## Atp2a1 Sarcoplasmic/endoplasmic reticulum calcium ATPase 1 in Rattus norvegicus

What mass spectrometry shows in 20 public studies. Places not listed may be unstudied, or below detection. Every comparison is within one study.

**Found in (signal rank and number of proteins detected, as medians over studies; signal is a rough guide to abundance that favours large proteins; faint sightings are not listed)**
  skeletal muscle	no. 14 of 2600 (2 studies, 10 to 18)
  tibialis anterior muscle	no. 8 of 640 (1 study)
  gastrocnemius muscle	no. 8 of 400 (1 study)
  muscle	no. 16 of 1400 (1 study)
  plantaris muscle	no. 25 of 1100 (1 study)
  cochlea	no. 71 of 2000 (1 study)
  biotube graft	no. 72 of 1600 (1 study)
  kidney	no. 380 of 3800 (2 studies, 150 to 600)
  cardiomyocytes	no. 410 of 2700 (2 studies, 220 to 590)
  skin	no. 230 of 780 (1 study)
  cerebrospinal fluid	no. 290 of 990 (1 study)
  kidney tubules	no. 860 of 5900 (1 study)
  glomerulus	no. 970 of 6200 (1 study)
  bone marrow mesenchymal stromal cells	no. 1300 of 7300 (1 study)
  PC12 cells	no. 1100 of 3600 (1 study)
  primitive heart tube	no. 3200 of 7100 (1 study)
  left atrium	no. 3000 of 5600 (1 study)
  neurointermediate lobe of pituitary	no. 4000 of 7800 (1 study)
  right atrium	no. 3800 of 5700 (1 study)

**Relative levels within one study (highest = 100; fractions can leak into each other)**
  skeletal muscle 100, spleen 1, liver 1, lung 1
  skeletal muscle 100, kidney 5
  brain 100, testis 42, kidney 39, liver 37

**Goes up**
  1 day of differentiation vs undifferentiated myoblasts [membrane-enriched fraction of rat L6 myoblast cell line differentiated into myotubes]: 1.7× (n=3)
  3 days of differentiation vs undifferentiated myoblasts [membrane-enriched fraction of rat L6 myoblast cell line differentiated into myotubes]: 2.7× (n=3)
  7-day myotubes vs undifferentiated myoblasts [membrane-enriched fraction of rat L6 myoblast cell line differentiated into myotubes]: 4.3× (n=3)

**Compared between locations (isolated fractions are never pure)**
  brain vs liver [Rattus norvegicus]: 2.6× higher (n=3)
  left atrium vs left ventricle [heart tissue of rats]: 3.7× higher (n=3)
  liver vs brain [Rattus norvegicus]: 4.2× lower (n=8, technical repeats)
  skeletal muscle vs liver, both fresh frozen [Rattus norvegicus]: quantified only in muscle frozen (n=4)
  leg muscle vs kidney [Rattus norvegicus]: 20× higher (n=4)